Whole-cell proteome of DMSO-treated human OCI-Ly8 diffuse large B cell lymphoma cells [1-214 of 7716]

OCI-Ly8 cells come from a human germinal-center B-cell-like diffuse large B cell lymphoma. These cultures were given the DMSO vehicle only, as controls for treatment with inhibitors of the chromatin enzymes DOT1L and EZH2. Proteins from whole-cell lysates were measured by label-free data-independent mass spectrometry.

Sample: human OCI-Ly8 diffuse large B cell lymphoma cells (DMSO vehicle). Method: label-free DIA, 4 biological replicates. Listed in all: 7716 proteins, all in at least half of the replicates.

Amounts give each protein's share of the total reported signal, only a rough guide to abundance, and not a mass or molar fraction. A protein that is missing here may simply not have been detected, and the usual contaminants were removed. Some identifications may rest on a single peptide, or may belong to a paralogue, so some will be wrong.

1. Histone H2B type 1-D (H2BC5) [P58876]; 3.4%
2. Histone H2AX (H2AX) [P16104]; 1.8%
3. Actin, cytoplasmic 1 (ACTB) [P60709]; 1.7%
4. Histone H4 (H4C1) [P62805]; 1.6%
5. Histone H1.5 (H1-5) [P16401]; 1.4%
6. Glyceraldehyde-3-phosphate dehydrogenase (GAPDH) [P04406]; 1.2%
7. Prothymosin alpha (PTMA) [P06454]; 0.85%
8. Histone H3-7 (H3-7) [Q5TEC6]; 0.83%
9. Heat shock protein HSP 90-alpha (HSP90AA1) [P07900]; 0.77%
10. Heat shock protein HSP 90-beta (HSP90AB1) [P08238]; 0.75%
11. Profilin-1 (PFN1) [P07737]; 0.75%
12. Alpha-enolase (ENO1) [P06733]; 0.74%
13. Nucleophosmin (NPM1) [P06748]; 0.74%
14. Heterogeneous nuclear ribonucleoproteins A2/B1 (HNRNPA2B1) [P22626]; 0.64%
15. Phosphoglycerate kinase 1 (PGK1) [P00558]; 0.59%
16. Triosephosphate isomerase (TPI1) [P60174]; 0.57%
17. Tubulin alpha-4A chain (TUBA4A) [P68366]; 0.55%
18. Heat shock cognate 71 kDa protein (HSPA8) [P11142]; 0.55%
19. Fructose-bisphosphate aldolase A (ALDOA) [P04075]; 0.53%
20. Histone H2A type 1 (H2AC11/H2AC20/H2AC18/…) [P0C0S8]; 0.51%
21. L-lactate dehydrogenase B chain (LDHB) [P07195]; 0.49%
22. L-lactate dehydrogenase A chain (LDHA) [P00338]; 0.48%
23. 60 kDa heat shock protein, mitochondrial (HSPD1) [P10809]; 0.47%
24. Elongation factor 1-alpha 1 (EEF1A1) [P68104]; 0.47%
25. Ubiquitin-ribosomal protein eL40 fusion protein (UBA52) [P62987]; 0.45%
26. Cofilin-1 (CFL1) [P23528]; 0.44%
27. Peptidyl-prolyl cis-trans isomerase A (PPIA) [P62937]; 0.43%
28. Heterogeneous nuclear ribonucleoprotein A1 (HNRNPA1) [P09651]; 0.42%
29. 14-3-3 protein gamma (YWHAG) [P61981]; 0.41%
30. 14-3-3 protein epsilon (YWHAE) [P62258]; 0.39%
31. Eukaryotic translation initiation factor 5A-1 (EIF5A) [P63241]; 0.37%
32. Nucleoside diphosphate kinase A (NME1) [P15531]; 0.36%
33. Pyruvate kinase PKM (PKM) [P14618]; 0.36%
34. Superoxide dismutase [Cu-Zn] (SOD1) [P00441]; 0.36%
35. Small ribosomal subunit protein eS4, X isoform (RPS4X) [P62701]; 0.35%
36. Nucleolin (NCL) [P19338]; 0.35%
37. Elongation factor 2 (EEF2) [P13639]; 0.32%
38. Large ribosomal subunit protein eL15 (RPL15) [P61313]; 0.32%
39. Peroxiredoxin-1 (PRDX1) [Q06830]; 0.31%
40. Tubulin alpha-1C chain (TUBA1C) [Q9BQE3]; 0.3%
41. ADP/ATP translocase 2 (SLC25A5) [P05141]; 0.27%
42. Endoplasmic reticulum chaperone BiP (HSPA5) [P11021]; 0.27%
43. Small ribosomal subunit protein eS17 (RPS17) [P08708]; 0.27%
44. Elongation factor 1-beta (EEF1B2) [P24534]; 0.27%
45. Small ribosomal subunit protein eS6 (RPS6) [P62753]; 0.27%
46. Large ribosomal subunit protein eL13 (RPL13) [P26373]; 0.27%
47. Malate dehydrogenase, mitochondrial (MDH2) [P40926]; 0.27%
48. Peroxiredoxin-2 (PRDX2) [P32119]; 0.25%
49. Large ribosomal subunit protein uL16 (RPL10) [P27635]; 0.25%
50. GTP-binding nuclear protein Ran (RAN) [P62826]; 0.25%
51. Histone H1.3 (H1-3) [P16402]; 0.25%
52. Tubulin beta chain (TUBB) [P07437]; 0.25%
53. Ezrin (EZR) [P15311]; 0.25%
54. Heterogeneous nuclear ribonucleoproteins C1/C2 (HNRNPC) [P07910]; 0.25%
55. Coronin-1A (CORO1A) [P31146]; 0.24%
56. Large ribosomal subunit protein uL18 (RPL5) [P46777]; 0.24%
57. T-complex protein 1 subunit beta (CCT2) [P78371]; 0.24%
58. Small ribosomal subunit protein eS19 (RPS19) [P39019]; 0.23%
59. Small ribosomal subunit protein eS1 (RPS3A) [P61247]; 0.23%
60. Peroxiredoxin-4 (PRDX4) [Q13162]; 0.23%
61. Large ribosomal subunit protein uL11 (RPL12) [P30050]; 0.23%
62. Endoplasmin (HSP90B1) [P14625]; 0.22%
63. Glutathione S-transferase P (GSTP1) [P09211]; 0.22%
64. Heterogeneous nuclear ribonucleoprotein K (HNRNPK) [P61978]; 0.22%
65. Serine hydroxymethyltransferase, mitochondrial (SHMT2) [P34897]; 0.22%
66. Plastin-2 (LCP1) [P13796]; 0.21%
67. Large ribosomal subunit protein uL22 (RPL17) [P18621]; 0.21%
68. Small ribosomal subunit protein uS2 (RPSA) [P08865]; 0.21%
69. Small ribosomal subunit protein eS26 (RPS26) [P62854]; 0.21%
70. Large ribosomal subunit protein uL3 (RPL3) [P39023]; 0.21%
71. T-complex protein 1 subunit theta (CCT8) [P50990]; 0.21%
72. Large ribosomal subunit protein eL18 (RPL18) [Q07020]; 0.21%
73. Heterogeneous nuclear ribonucleoprotein U (HNRNPU) [Q00839]; 0.21%
74. Elongation factor 1-gamma (EEF1G) [P26641]; 0.2%
75. Small ribosomal subunit protein uS3 (RPS3) [P23396]; 0.2%
76. Large ribosomal subunit protein uL1 (RPL10A) [P62906]; 0.2%
77. Large ribosomal subunit protein eL28 (RPL28) [P46779]; 0.2%
78. Thioredoxin (TXN) [P10599]; 0.2%
79. Fructose-bisphosphate aldolase C (ALDOC) [P09972]; 0.2%
80. 14-3-3 protein beta/alpha (YWHAB) [P31946]; 0.2%
81. 14-3-3 protein zeta/delta (YWHAZ) [P63104]; 0.19%
82. Large ribosomal subunit protein uL14 (RPL23) [P62829]; 0.19%
83. Tubulin beta-3 chain (TUBB3) [Q13509]; 0.19%
84. T-complex protein 1 subunit alpha (TCP1) [P17987]; 0.19%
85. 10 kDa heat shock protein, mitochondrial (HSPE1) [P61604]; 0.18%
86. Phosphoglycerate mutase 1 (PGAM1) [P18669]; 0.18%
87. Hepatoma-derived growth factor-related protein 2 (HDGFL2) [Q7Z4V5]; 0.18%
88. Large ribosomal subunit protein uL30 (RPL7) [P18124]; 0.18%
89. SERPINE1 mRNA-binding protein 1 (SERBP1) [Q8NC51]; 0.18%
90. Nicotinate-nucleotide pyrophosphorylase [carboxylating] (QPRT) [Q15274]; 0.18%
91. Heat shock 70 kDa protein 4 (HSPA4) [P34932]; 0.18%
92. Tubulin beta-4A chain (TUBB4A) [P04350]; 0.18%
93. Heterogeneous nuclear ribonucleoprotein M (HNRNPM) [P52272]; 0.18%
94. T-complex protein 1 subunit zeta (CCT6A) [P40227]; 0.17%
95. Large ribosomal subunit protein uL2 (RPL8) [P62917]; 0.17%
96. ATP synthase F(1) complex subunit alpha, mitochondrial (ATP5F1A) [P25705]; 0.17%
97. Rho GDP-dissociation inhibitor 2 (ARHGDIB) [P52566]; 0.17%
98. T-complex protein 1 subunit delta (CCT4) [P50991]; 0.17%
99. Heterogeneous nuclear ribonucleoprotein H (HNRNPH1) [P31943]; 0.17%
100. Large ribosomal subunit protein eL20 (RPL18A) [Q02543]; 0.17%
101. Prohibitin-2 (PHB2) [Q99623]; 0.16%
102. Eukaryotic initiation factor 4A-I (EIF4A1) [P60842]; 0.16%
103. Tropomyosin alpha-4 chain (TPM4) [P67936]; 0.16%
104. Histone H3.3 (H3-3A) [P84243]; 0.16%
105. Large ribosomal subunit protein eL21 (RPL21) [P46778]; 0.16%
106. Protein SET (SET) [Q01105]; 0.16%
107. Large ribosomal subunit protein uL10 (RPLP0) [P05388]; 0.16%
108. Small ribosomal subunit protein uS17 (RPS11) [P62280]; 0.15%
109. High mobility group protein B1 (HMGB1) [P09429]; 0.15%
110. Cytochrome c oxidase subunit 4 isoform 1, mitochondrial (COX4I1) [P13073]; 0.15%
111. Small ribosomal subunit protein uS15 (RPS13) [P62277]; 0.15%
112. Transaldolase (TALDO1) [P37837]; 0.15%
113. Small ribosomal subunit protein eS7 (RPS7) [P62081]; 0.15%
114. ATP synthase F(1) complex subunit beta, mitochondrial (ATP5F1B) [P06576]; 0.15%
115. Large ribosomal subunit protein eL31 (RPL31) [P62899]; 0.15%
116. Heterogeneous nuclear ribonucleoprotein L (HNRNPL) [P14866]; 0.15%
117. Large ribosomal subunit protein P2 (RPLP2) [P05387]; 0.15%
118. Large ribosomal subunit protein eL19 (RPL19) [P84098]; 0.15%
119. Large ribosomal subunit protein uL4 (RPL4) [P36578]; 0.15%
120. Large ribosomal subunit protein eL14 (RPL14) [P50914]; 0.15%
121. Protein disulfide-isomerase A3 (PDIA3) [P30101]; 0.15%
122. 116 kDa U5 small nuclear ribonucleoprotein component (EFTUD2) [Q15029]; 0.14%
123. Small ribosomal subunit protein uS5 (RPS2) [P15880]; 0.14%
124. Small ribosomal subunit protein uS4 (RPS9) [P46781]; 0.14%
125. Elongation factor Tu, mitochondrial (TUFM) [P49411]; 0.14%
126. Heterogeneous nuclear ribonucleoprotein A/B (HNRNPAB) [Q99729]; 0.14%
127. Heterogeneous nuclear ribonucleoprotein A3 (HNRNPA3) [P51991]; 0.14%
128. Heterogeneous nuclear ribonucleoprotein D0 (HNRNPD) [Q14103]; 0.14%
129. Putative small nuclear ribonucleoprotein G-like protein 15 (SNRPGP15/SNRPG) [A8MWD9]; 0.14%
130. High mobility group protein HMG-I/HMG-Y (HMGA1) [P17096]; 0.14%
131. Histone H2A.Z (H2AZ1/H2AZ2) [P0C0S5]; 0.14%
132. Nucleoside diphosphate kinase B (NME2) [P22392]; 0.13%
133. Large ribosomal subunit protein uL15 (RPL27A) [P46776]; 0.13%
134. Large ribosomal subunit protein eL29 (RPL29) [P47914]; 0.13%
135. Small ribosomal subunit protein uS10 (RPS20) [P60866]; 0.13%
136. Splicing factor, proline- and glutamine-rich (SFPQ) [P23246]; 0.13%
137. Small ribosomal subunit protein uS13 (RPS18) [P62269]; 0.13%
138. Transketolase (TKT) [P29401]; 0.13%
139. Lymphocyte-specific protein 1 (LSP1) [P33241]; 0.13%
140. Small ribosomal subunit protein eS25 (RPS25) [P62851]; 0.13%
141. Polypyrimidine tract-binding protein 1 (PTBP1) [P26599]; 0.12%
142. Non-selective voltage-gated ion channel VDAC1 (VDAC1) [P21796]; 0.12%
143. Peptidyl-prolyl cis-trans isomerase B (PPIB) [P23284]; 0.12%
144. Non-POU domain-containing octamer-binding protein (NONO) [Q15233]; 0.12%
145. T-complex protein 1 subunit eta (CCT7) [Q99832]; 0.12%
146. Phosphatidylethanolamine-binding protein 1 (PEBP1) [P30086]; 0.12%
147. Ran-specific GTPase-activating protein (RANBP1) [P43487]; 0.12%
148. Large ribosomal subunit protein eL22 (RPL22) [P35268]; 0.12%
149. Calreticulin (CALR) [P27797]; 0.12%
150. Poly(rC)-binding protein 2 (PCBP2) [Q15366]; 0.12%
151. Large ribosomal subunit protein eL8 (RPL7A) [P62424]; 0.12%
152. Bifunctional phosphoribosylaminoimidazole carboxylase/phosphoribosylaminoimidazole succinocarboxamide synthetase (PAICS) [P22234]; 0.12%
153. Transformer-2 protein homolog beta (TRA2B) [P62995]; 0.12%
154. Stress-induced-phosphoprotein 1 (STIP1) [P31948]; 0.12%
155. Small ribosomal subunit protein uS12 (RPS23) [P62266]; 0.12%
156. Large ribosomal subunit protein eL6 (RPL6) [Q02878]; 0.12%
157. Elongation factor 1-delta (EEF1D) [P29692]; 0.12%
158. Peptidyl-prolyl cis-trans isomerase A-like 4A (PPIAL4A) [Q9Y536]; 0.12%
159. Small ribosomal subunit protein uS8 (RPS15A) [P62244]; 0.12%
160. Enoyl-CoA delta isomerase 1, mitochondrial (ECI1) [P42126]; 0.12%
161. Large ribosomal subunit protein eL30 (RPL30) [P62888]; 0.12%
162. Stress-70 protein, mitochondrial (HSPA9) [P38646]; 0.12%
163. Large ribosomal subunit protein eL34 (RPL34) [P49207]; 0.11%
164. Small ribosomal subunit protein uS11 (RPS14) [P62263]; 0.11%
165. Proliferation-associated protein 2G4 (PA2G4) [Q9UQ80]; 0.11%
166. Small ribosomal subunit protein uS9 (RPS16) [P62249]; 0.11%
167. E3 ubiquitin/ISG15 ligase TRIM25 (TRIM25) [Q14258]; 0.11%
168. Flap endonuclease 1 (FEN1) [P39748]; 0.11%
169. Translationally-controlled tumor protein (TPT1) [P13693]; 0.11%
170. Large ribosomal subunit protein uL29 (RPL35) [P42766]; 0.11%
171. Ras-related protein Rab-10 (RAB10) [P61026]; 0.1%
172. Large ribosomal subunit protein uL13 (RPL13A) [P40429]; 0.1%
173. Small ribosomal subunit protein uS7 (RPS5) [P46782]; 0.1%
174. Calnexin (CANX) [P27824]; 0.1%
175. Stathmin (STMN1) [P16949]; 0.099%
176. Nucleosome assembly protein 1-like 4 (NAP1L4) [Q99733]; 0.098%
177. Adenosylhomocysteinase (AHCY) [P23526]; 0.098%
178. Large ribosomal subunit protein uL5 (RPL11) [P62913]; 0.097%
179. Lamin-B1 (LMNB1) [P20700]; 0.097%
180. Proteasome subunit alpha type-1 (PSMA1) [P25786]; 0.096%
181. Small ubiquitin-related modifier 2 (SUMO2) [P61956]; 0.095%
182. Coatomer subunit beta' (COPB2) [P35606]; 0.094%
183. Acidic leucine-rich nuclear phosphoprotein 32 family member A (ANP32A) [P39687]; 0.093%
184. Talin-1 (TLN1) [Q9Y490]; 0.093%
185. Adenosine 5'-monophosphoramidase HINT1 (HINT1) [P49773]; 0.092%
186. Serine/arginine-rich splicing factor 2 (SRSF2) [Q01130]; 0.092%
187. Large ribosomal subunit protein eL27 (RPL27) [P61353]; 0.092%
188. Large ribosomal subunit protein eL33 (RPL35A) [P18077]; 0.092%
189. Transgelin-2 (TAGLN2) [P37802]; 0.091%
190. La-related protein 1 (LARP1) [Q6PKG0]; 0.09%
191. GMP synthase [glutamine-hydrolyzing] (GMPS) [P49915]; 0.09%
192. Proliferating cell nuclear antigen (PCNA) [P12004]; 0.09%
193. RNA-binding motif protein, X chromosome (RBMX) [P38159]; 0.089%
194. Macrophage migration inhibitory factor (MIF) [P14174]; 0.089%
195. Eukaryotic initiation factor 4A-III (EIF4A3) [P38919]; 0.089%
196. Glucose-6-phosphate isomerase (GPI) [P06744]; 0.088%
197. Single-stranded DNA-binding protein, mitochondrial (SSBP1) [Q04837]; 0.088%
198. Hematopoietic lineage cell-specific protein (HCLS1) [P14317]; 0.088%
199. Putative heat shock protein HSP 90-beta 4 (HSP90AB4P) [Q58FF6]; 0.088%
200. Probable ATP-dependent RNA helicase DDX5 (DDX5) [P17844]; 0.087%
201. 6-phosphogluconate dehydrogenase, decarboxylating (PGD) [P52209]; 0.087%
202. Citrate synthase, mitochondrial (CS) [O75390]; 0.086%
203. Cell division control protein 42 homolog (CDC42) [P60953]; 0.086%
204. Far upstream element-binding protein 1 (FUBP1) [Q96AE4]; 0.085%
205. Small ribosomal subunit protein eS8 (RPS8) [P62241]; 0.085%
206. Small ribosomal subunit protein eS10 (RPS10) [P46783]; 0.084%
207. Coactosin-like protein (COTL1) [Q14019]; 0.084%
208. Importin subunit beta-1 (KPNB1) [Q14974]; 0.082%
209. Acidic leucine-rich nuclear phosphoprotein 32 family member B (ANP32B) [Q92688]; 0.082%
210. High mobility group protein B2 (HMGB2) [P26583]; 0.081%
211. Solute carrier family 25 member 3 (SLC25A3) [Q00325]; 0.081%
212. Heterogeneous nuclear ribonucleoprotein Q (SYNCRIP) [O60506]; 0.08%
213. Rab GDP dissociation inhibitor beta (GDI2) [P50395]; 0.079%
214. Large ribosomal subunit protein P1 (RPLP1) [P05386]; 0.079%

The list is headed by histones, actin, GAPDH, HSP90 and nucleophosmin. Glycolytic enzymes and ribosomal proteins follow, as expected for a fast-growing lymphoma line.